Polar metabolites in pooled human blood plasma by HILIC LC-MS, negative ionization

A pooled human plasma reference material was extracted with methanol. It was analysed by hydrophilic interaction chromatography with high-resolution mass spectrometry in negative ion mode, which favours polar acidic compounds.

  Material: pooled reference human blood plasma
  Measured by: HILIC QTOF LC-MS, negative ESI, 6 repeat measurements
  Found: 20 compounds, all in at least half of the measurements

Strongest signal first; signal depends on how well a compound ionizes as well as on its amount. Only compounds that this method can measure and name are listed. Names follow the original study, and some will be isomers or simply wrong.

  Isoleucine
  Proline
  5-Hydroxyindoleacetic acid
  Xanthine
  Alloxanthine
  5-Acetylamino-6-formylamino-3-methyluracil
  Uridine
  Phenyllactic acid
  Allantoin
  4-Pyridoxic acid
  Hydroxyphenylacetic acid
  N-Methyl-D-aspartic acid
  1,7-Dimethyluric acid
  O-Acetylserine
  Pipecolic acid
  Uric acid
  1,3,7-Trimethyluric acid
  Mandelic acid
  Maltose
  Hippuric acid

Purine breakdown products, including xanthine, uric acid and allantoin, appear together with a caffeine-derived uracil and methyluric acids. The serotonin metabolite 5-hydroxyindoleacetic acid is also detected. Xanthine and alloxanthine share a mass and cannot be distinguished.